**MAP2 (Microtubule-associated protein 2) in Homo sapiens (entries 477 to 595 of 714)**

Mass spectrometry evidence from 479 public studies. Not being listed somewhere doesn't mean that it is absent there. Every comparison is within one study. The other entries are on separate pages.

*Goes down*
heterozygous USP7 knockout vs wild type, undifferentiated [human SH-SY5Y neuroblastoma cells]: 1.8x (n=3)
heterozygous USP7 knockout vs wild type, differentiated [human SH-SY5Y neuroblastoma cells]: 1.8x (n=3)
7 days after wounding vs 1 day after wounding [full-thickness skin biopsies from leg wounds of healthy older adults]: 1.5x (n=14)
SW620 vs SW480 cells [human SW620 colorectal adenocarcinoma cells vs human SW480 colorectal adenocarcinoma cells]: 1.4x (n=3)
semantic dementia vs non-demented controls [laser-microdissected grey matter of temporal cortex from human post-mortem brain]: 1.6x (n=22)
temozolomide for 10 days vs untreated [human U251 glioblastoma cells under continuous temozolomide treatment]: 1.8x (n=5)
temozolomide for 21 days vs untreated [human U251 glioblastoma cells under continuous temozolomide treatment]: 2.7x (n=5)
H2O2 (60 min) vs untreated [chromatin fraction of human U2OS cells]: quantified only in untreated (n=4)
etoposide-resistant WERI-ETOR vs parental WERI-RB1 [human WERI-RB1 retinoblastoma cells]: 6.9x (n=5)
MS chronic inactive lesion vs control white matter [laser-microdissected formalin-fixed post-mortem human brain tissue]: 2.8x (n=3)

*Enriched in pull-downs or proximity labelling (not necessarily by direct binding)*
EPOP L40A pull-down vs GFP alone [anti-FLAG pull-downs from human HEK293 cells stably expressing FLAG-HA-EPOP vs anti-FLAG pull-downs from human HEK293 cells stably expressing FLAG-HA-GFP]: 2x (n=4)
APEX2-ULK1 vs APEX2 alone, both with FIP200 siRNA [APEX2 proximity-labelling streptavidin pull-downs from human HEK293 Flp-In T-REx cells]: 2.3x (n=3)
AFG3L2-His pull-down vs cells without His-tagged bait [anti-His pull-downs from human HEK293T Flp-In T-REx cells after DSP cross-linking and digitonin lysis]: 2.5x (n=4)
AFG3L2 E408Q-His pull-down vs cells without His-tagged bait [anti-His pull-downs from human HEK293T Flp-In T-REx cells after DSP cross-linking and digitonin lysis]: 2.5x (n=4)
anti-DCAF1 pull-down vs IgG pull-down, VPR08 (300)-treated cells [immunoprecipitates from human JJN3 myeloma cells]: quantified only in DCAF1 VPR08 300 (n=3)

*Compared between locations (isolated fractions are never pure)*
heparin cation exchange peak vs protein extract [guanidine-HCl extracts of thoracic aortic aneurysm tissue from patients]: 2.8x higher (n=4)
density fraction 4 (endo-lysosomal-enriched EVs) vs fraction 1 (plasma membrane-enriched EVs) [extracellular vesicles isolated by density gradient from postmortem brain tissue of individuals with Alzheimer's disease]: 1.8x lower (n=8)
CAF secretome vs colorectal cancer cell secretome [Homo sapiens culture medium]: 1.3x higher (n=9)
isolated cerebral vessels vs bulk cortical tissue [cortical brain tissue of healthy adult humans]: 14x lower (n=4)
DCX-YFP high vs DCX-YFP negative cells, time point 1 [FACS-sorted cells from human cerebral organoids carrying a DCX-YFP reporter]: 8.2x higher (n=3)
DCX-YFP positive vs negative cells, time point 2 [FACS-sorted cells from human cerebral organoids carrying a DCX-YFP reporter]: 3.3x higher (n=3)
cortical plate vs ventricular zone [microdissected layers of human developing neocortex]: 5.2x higher (n=4, technical repeats)
fibroblastic foci vs IPF alveoli [laser-capture microdissected formalin-fixed lung tissue from humans]: 2.7x lower (n=12)
fibroblasts vs iPSCs [Homo sapiens]: 1.3x higher (n=3)
KURAMOCHI vs OVSAHO cells [Homo sapiens]: 2.3x higher (n=6)
KURAMOCHI vs NIHOVCAR3 cells [Homo sapiens]: 2.4x higher (n=6)
CD44-negative GLAST-negative oligodendrocyte-like cells vs CD44-positive GLAST-positive astrocyte-like cells [sorted cells of the IDH1-mutant astrocytoma-derived line LGG275 after growth factor withdrawal]: 1.8x higher (n=3)
hSYN1::dTomato+ neurons vs SOX2::EGFP+ progenitors at day 40 [Homo sapiens]: 3.9x higher (n=3)
hSYN1::dTomato+ neurons vs SOX2::EGFP+ progenitors at day 60 [Homo sapiens]: 2.5x higher (n=3)
hSYN1::dTomato+ neurons vs SOX2::EGFP+ progenitors at day 90 [Homo sapiens]: 1.8x higher (n=3)
hSYN1::dTomato+ neurons vs SOX2::EGFP+ progenitors at day 120 [Homo sapiens]: 1.6x higher (n=3)
islets vs exocrine tissue, non-pregnant [Homo sapiens]: 3.1x higher (n=6)
PC3 vs 22RV1 cells, both vehicle controls in full medium [Homo sapiens]: 5.3x lower (n=2)
white matter vs cortex in control brain [laser-microdissected formalin-fixed post-mortem human brain tissue]: 6.8x lower (n=3)

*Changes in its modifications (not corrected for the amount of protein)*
K1697 acetylation (P11137): KANSL2 knockout vs wild type [human JJN3 multiple myeloma cells]: 1.4x lower (n=4)
S1005 phosphorylation (P11137): okadaic acid vs untreated [human retinal pigment epithelial cells]: 3.3x higher (n=3)
S1155 phosphorylation (P11137): vvDD-IL2 vaccinia virus infection vs mock [human PANC-1 pancreatic carcinoma cells]: 1.4x lower (n=4)
S1155 phosphorylation (P11137): okadaic acid vs untreated [human retinal pigment epithelial cells]: 1.8x lower (n=3)
S1155 phosphorylation (P11137): 1 day vs 0 min of differentiation [human pluripotent stem cells differentiating into cerebral organoids]: 1.6x higher (n=4)
S1155 phosphorylation (P11137): 4 days vs 0 min of differentiation [human pluripotent stem cells differentiating into cerebral organoids]: 2.6x higher (n=4)
S1155 phosphorylation (P11137): 8 days vs 0 min of differentiation [human pluripotent stem cells differentiating into cerebral organoids]: 5.3x higher (n=4)
S1159 phosphorylation (P11137): 1Ins analog (10 nM, 15 min) vs unstimulated [human SH-SY5Y neuroblastoma cells, serum-starved for 4 h]: 3.9x lower (n=6)
S1324 phosphorylation (P11137): MRTX1257 (24 h) vs DMSO [human NCI-H358 lung cancer cells]: 1.3x higher (n=4)
S1324 phosphorylation (P11137): MRTX1257 (72 h) vs DMSO [human NCI-H358 lung cancer cells]: 1.9x higher (n=4)
S1324 phosphorylation (P11137): DYRK1B-SFB overexpression (doxycycline, 36 h) vs DYRK1B control line [human RPE1 epithelial cells]: 1.5x higher (n=2)
S1324 phosphorylation (P11137): 1 day vs 0 min of differentiation [human pluripotent stem cells differentiating into cerebral organoids]: 1.4x higher (n=4)
S1324 phosphorylation (P11137): 4 days vs 0 min of differentiation [human pluripotent stem cells differentiating into cerebral organoids]: 2x higher (n=4)
S1324 phosphorylation (P11137): 8 days vs 0 min of differentiation [human pluripotent stem cells differentiating into cerebral organoids]: 4.7x higher (n=4)
S1347 phosphorylation (P11137): MRTX1257 (72 h) vs DMSO [human NCI-H358 lung cancer cells]: 1.6x higher (n=4)
S1347 phosphorylation (P11137): 10% serum (10 min) vs untreated [human MIA PaCa-2 cells]: 16x lower (n=4)
S1347 phosphorylation (P11137): 1 day vs 0 min of differentiation [human pluripotent stem cells differentiating into cerebral organoids]: 1.7x higher (n=4)
S1347 phosphorylation (P11137): 4 days vs 0 min of differentiation [human pluripotent stem cells differentiating into cerebral organoids]: 4.6x higher (n=4)
S1347 phosphorylation (P11137): 8 days vs 0 min of differentiation [human pluripotent stem cells differentiating into cerebral organoids]: 10x higher (n=4)
S1347 and/or S1353 phosphorylation (P11137): cisplatin for 24 h vs untreated, V5 control cells [human OVCAR5 ovarian cancer cells]: quantified only in V5 cisplatin 24h (n=4)
S1353 phosphorylation (P11137): MRTX1257 (72 h) vs DMSO [human NCI-H358 lung cancer cells]: 2.6x higher (n=4)
S1353 phosphorylation (P11137): USP7 inhibitor (2 h) vs untreated [human retinal pigment epithelial cells]: 1.4x higher (n=3)
S1353 phosphorylation (P11137): 1 day vs 0 min of differentiation [human pluripotent stem cells differentiating into cerebral organoids]: 1.5x higher (n=4)
S1353 phosphorylation (P11137): 4 days vs 0 min of differentiation [human pluripotent stem cells differentiating into cerebral organoids]: 2x higher (n=4)
S1353 phosphorylation (P11137): 8 days vs 0 min of differentiation [human pluripotent stem cells differentiating into cerebral organoids]: 2.8x higher (n=4)
S1480 phosphorylation (P11137): vvDD-IL2 vaccinia virus infection vs mock [human PANC-1 pancreatic carcinoma cells]: 1.4x lower (n=4)
S1480 phosphorylation (P11137): DYRK1A(WT)-SFB overexpression vs parental [human RPE-1 retinal pigment epithelial cells]: 1.4x lower (n=4)
S1480 phosphorylation (P11137): 4 days vs 0 min of differentiation [human pluripotent stem cells differentiating into cerebral organoids]: 2x higher (n=4)
S1480 phosphorylation (P11137): 8 days vs 0 min of differentiation [human pluripotent stem cells differentiating into cerebral organoids]: 3.7x higher (n=4)
S1534 phosphorylation (P11137): vvDD-IL2 vaccinia virus infection vs mock [human PANC-1 pancreatic carcinoma cells]: 1.3x lower (n=4)
S1534 phosphorylation (P11137): 8 days vs 0 min of differentiation [human pluripotent stem cells differentiating into cerebral organoids]: 1.8x higher (n=4)
S1540 phosphorylation (P11137): 10% serum (10 min) vs untreated [human ML-1 cells]: 2.4x higher (n=4)
S1555 phosphorylation (P11137): Salmonella infection (30 min) vs uninfected [human HCT116 cells]: 1.6x higher (n=3)
S1555 phosphorylation (P11137): Salmonella infection (2 h) vs uninfected [human HCT116 cells]: 1.9x higher (n=3)
S1555 phosphorylation (P11137): 10% serum (10 min) vs untreated [human MIA PaCa-2 cells]: 13x lower (n=4)
S1555 phosphorylation (P11137): 4 days vs 0 min of differentiation [human pluripotent stem cells differentiating into cerebral organoids]: 2.6x higher (n=4)
S1555 phosphorylation (P11137): 8 days vs 0 min of differentiation [human pluripotent stem cells differentiating into cerebral organoids]: 3.7x higher (n=4)
S1591 phosphorylation (P11137): 10% serum (10 min) vs untreated [human ML-1 cells]: 94x lower (n=4)
S1634 phosphorylation (P11137): 10% serum (10 min) vs untreated [human ML-1 cells]: 1.8x higher (n=4)
S1634 phosphorylation (P11137): 1 day vs 0 min of differentiation [human pluripotent stem cells differentiating into cerebral organoids]: 1.7x higher (n=4)
S1634 phosphorylation (P11137): 8 days vs 0 min of differentiation [human pluripotent stem cells differentiating into cerebral organoids]: 6.9x higher (n=4)
S1640 phosphorylation (P11137): vvDD-IL2 vaccinia virus infection vs mock [human PANC-1 pancreatic carcinoma cells]: 1.7x lower (n=4)
S1640 phosphorylation (P11137): 8 days vs 0 min of differentiation [human pluripotent stem cells differentiating into cerebral organoids]: 2.2x higher (n=4)
S1640 phosphorylation (P11137): 10 µM ALGERNON (72 h) vs untreated [human U251 glioblastoma cells]: 1.9x higher (n=4)
S1653 phosphorylation (P11137): hypoxia and glucose deprivation vs normoxia and glucose-replete [human 5637 bladder cancer cells]: 1.8x lower (n=3)
S1653 phosphorylation (P11137): long-term estrogen-deprived (LTED) vs parental, both serum-starved and unstimulated [human MCF7 breast cancer cells]: 13x higher (n=3)
S1653 phosphorylation (P11137): 4 days vs 0 min of differentiation [human pluripotent stem cells differentiating into cerebral organoids]: 2.4x higher (n=4)
S1653 phosphorylation (P11137): 8 days vs 0 min of differentiation [human pluripotent stem cells differentiating into cerebral organoids]: 4.5x higher (n=4)
S1679 phosphorylation (P11137): 10 µM L41 (72 h) vs untreated [human U251 glioblastoma cells]: 1.9x higher (n=4)
S1782 phosphorylation (P11137): CRP-XL (10 µg/ml, 5 min) vs resting [washed blood platelets from healthy adult volunteers]: 1.5x lower (n=5)
S1782 phosphorylation (P11137): 10% serum (10 min) vs untreated [human HaCaT cells]: 2.2x lower (n=4)
S1782 phosphorylation (P11137): Salmonella infection (30 min) vs uninfected [human HCT116 cells]: 1.6x lower (n=3)
S1782 phosphorylation (P11137): Salmonella infection for 2 h vs 30 min [human HCT116 cells]: 2.1x higher (n=3)
S1782 phosphorylation (P11137): 10% serum (10 min) vs untreated [human MIA PaCa-2 cells]: 2.6x lower (n=4)
S1782 phosphorylation (P11137): DYRK1A(WT)-SFB overexpression vs parental [human RPE-1 retinal pigment epithelial cells]: 1.3x lower (n=4)
S1782 phosphorylation (P11137): 4 days vs 0 min of differentiation [human pluripotent stem cells differentiating into cerebral organoids]: 3.3x higher (n=4)
S1782 phosphorylation (P11137): 8 days vs 0 min of differentiation [human pluripotent stem cells differentiating into cerebral organoids]: 4.1x higher (n=4)
S1782 phosphorylation (P11137): MRTX1257 (72 h) vs DMSO [human SW837 colorectal cancer cells]: 1.5x higher (n=4)
S1786 and/or S1787 phosphorylation (P11137): cisplatin for 24 h vs untreated, V5-CT45 cells [human OVCAR5 ovarian cancer cells]: quantified only in CT45 cisplatin 24h (n=4)
S1787 phosphorylation (P11137): 10 µM L41 (72 h) vs untreated [human U251 glioblastoma cells]: 1.6x higher (n=4)
S1787 phosphorylation (P11137): 10 µM ALGERNON (72 h) vs untreated [human U251 glioblastoma cells]: 1.5x lower (n=4)
S1790 phosphorylation (P11137): MRTX1257 (72 h) vs DMSO [human NCI-H358 lung cancer cells]: 3.4x higher (n=4)
S1790 phosphorylation (P11137): Salmonella infection (30 min) vs uninfected [human HCT116 cells]: 1.7x higher (n=3)
S1790 phosphorylation (P11137): Salmonella infection (2 h) vs uninfected [human HCT116 cells]: 1.9x higher (n=3)
S1790 phosphorylation (P11137): cisplatin for 24 h vs untreated, V5 control cells [human OVCAR5 ovarian cancer cells]: 5.2x higher (n=4)
S1790 phosphorylation (P11137): 4 days vs 0 min of differentiation [human pluripotent stem cells differentiating into cerebral organoids]: 3.9x higher (n=4)
S1790 phosphorylation (P11137): 8 days vs 0 min of differentiation [human pluripotent stem cells differentiating into cerebral organoids]: 4x higher (n=4)
S1790 phosphorylation (P11137): 10 µM L41 (72 h) vs untreated [human U251 glioblastoma cells]: 1.6x higher (n=4)
S1790 phosphorylation (P11137): 10 µM ALGERNON (72 h) vs untreated [human U251 glioblastoma cells]: 1.5x lower (n=4)
S1795 phosphorylation (P11137): Humanin (200 nM, 12 h) vs untreated [patient-derived glioblastoma stem-like cells grown in culture]: 6.5x higher (n=3)
S1799 phosphorylation (P11137): cisplatin for 24 h vs untreated, V5-CT45 cells [human OVCAR5 ovarian cancer cells]: 3.6x lower (n=4)
S285 phosphorylation (P11137): 10% serum (10 min) vs untreated [human BT-474 cells]: 3.3x higher (n=4)
S285 phosphorylation (P11137): 10% serum (10 min) vs untreated [human cardiac myocytes (HCM) in culture]: 1.9x higher (n=4)
S285 phosphorylation (P11137): 10% serum (10 min) vs untreated [human DLD-1 cells]: 2x higher (n=4)
S285 phosphorylation (P11137): MRTX1257 (24 h) vs DMSO [human NCI-H358 lung cancer cells]: 1.4x higher (n=4)
S285 phosphorylation (P11137): MRTX1257 (72 h) vs DMSO [human NCI-H358 lung cancer cells]: 2.1x higher (n=4)
S285 phosphorylation (P11137): 10% serum (10 min) vs untreated [human HaCaT cells]: 18x higher (n=4)
S285 phosphorylation (P11137): 10% serum (10 min) vs untreated [human ML-1 cells]: 1.9x higher (n=4)
S285 phosphorylation (P11137): DYRK1A(WT)-SFB overexpression vs parental [human RPE-1 retinal pigment epithelial cells]: 1.3x lower (n=4)
S285 phosphorylation (P11137): 1 µM L41 (72 h) vs untreated [human U251 glioblastoma cells]: 4.8x higher (n=4)
S285 phosphorylation (P11137): 10 µM L41 (72 h) vs untreated [human U251 glioblastoma cells]: 5.4x higher (n=4)
S285 phosphorylation (P11137): 1 µM ALGERNON (72 h) vs untreated [human U251 glioblastoma cells]: 7.3x higher (n=4)
S285 and/or T290 phosphorylation (P11137): IGF-1 (10 nM, 15 min) vs unstimulated [human SH-SY5Y neuroblastoma cells, serum-starved for 4 h]: 3.8x higher (n=6)
S285 and/or T290 phosphorylation (P11137): 1Ins analog (10 nM, 15 min) vs unstimulated [human SH-SY5Y neuroblastoma cells, serum-starved for 4 h]: 3.8x higher (n=6)
S311 phosphorylation (P11137): trametinib (1 µM, 2 h) vs DMSO [human WM239a melanoma cells stably expressing BRAF V600E]: 5.6x lower (n=4)